## CELE_F49E2.5 (Nucleolar protein 16) in Caenorhabditis elegans

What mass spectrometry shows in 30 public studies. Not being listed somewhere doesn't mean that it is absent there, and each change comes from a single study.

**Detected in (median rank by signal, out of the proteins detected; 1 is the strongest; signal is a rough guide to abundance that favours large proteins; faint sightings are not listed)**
• whole organism | no. 340 of 3800 (7 studies, 74 to 870)
• whole animal | no. 400 of 4300 (5 studies, 220 to 690)
• young adult | no. 370 of 3000 (4 studies, 120 to 1300)
• L4 larva | no. 310 of 1700 (1 study)
• larva | no. 490 of 3300 (1 study)
• intestine | no. 500 of 2100 (1 study)
• whole body | no. 760 of 4700 (7 studies, 590 to 1200)
• whole worm | no. 640 of 1400 (1 study)
• adult worm | no. 940 of 2100 (1 study)
• gonad | no. 1600 of 2500 (1 study)
• dauer larva | no. 1900 of 3100 (1 study)

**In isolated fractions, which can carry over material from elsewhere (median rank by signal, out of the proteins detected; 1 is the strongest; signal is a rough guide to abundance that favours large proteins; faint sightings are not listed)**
• whole animal, polysomes | no. 84 of 2900 (1 study)
• whole-animal lysate, soluble fraction | no. 330 of 4000 (1 study)
• larva, soluble fraction | no. 160 of 790 (1 study)
• whole animal, insoluble fraction | no. 470 of 3900 (1 study)
• whole-animal lysate, insoluble fraction | no. 770 of 2700 (1 study)

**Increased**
• L3 larvae (exiting dauer) vs dauer larvae — whole daf-2(e1370) mutant Caenorhabditis elegans larvae — 80× (n=3)
• added Hsp16.2 vs no added chaperone — insoluble fraction of lysate from non-synchronized hsp-17 deletion Caenorhabditis elegans heated at 37 °C — 8.7× (n=4)
• day 5 vs day 1 of adulthood, wild type — whole adult C. elegans worms — 2.9× (n=4)
• Pseudomonas aeruginosa PA14 infection vs E. coli OP50 in wild-type worms — whole adult Caenorhabditis elegans wild-type N2 worms — 2.3× (n=5)
• Pseudomonas aeruginosa PA14 infection vs E. coli OP50 in npr-8 mutant worms — whole adult Caenorhabditis elegans npr-8 mutant worms — 2.4× (n=5)

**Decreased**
• day 6 vs day 0, wild type — insoluble protein aggregates from Caenorhabditis elegans — 2.3× (n=3)
• 200 µg/mL silica nanoparticles vs water mock control — whole 4-day-old adult Caenorhabditis elegans EG1285 unc-47p::GFP GABAergic reporter worms — 1.7× (n=6)

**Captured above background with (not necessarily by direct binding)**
• Hsp16.2 pull-down vs pre-immune serum control, at 20 °C — antiserum co-immunoprecipitations from lysate of mixed-stage Caenorhabditis elegans worms — 12× (n=3)
• Hsp16.2 pull-down vs pre-immune serum control, at 37 °C — antiserum co-immunoprecipitations from lysate of mixed-stage Caenorhabditis elegans worms — 25× (n=3)

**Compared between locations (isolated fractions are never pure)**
• gonad vs intestine, single-worm tissue — Caenorhabditis elegans — 12× lower (n=6)
• gonad vs intestine, tissue pooled from five worms — Caenorhabditis elegans — 4.5× lower (n=4)
• gonad vs intestine — Caenorhabditis elegans — 5.7× lower (n=3)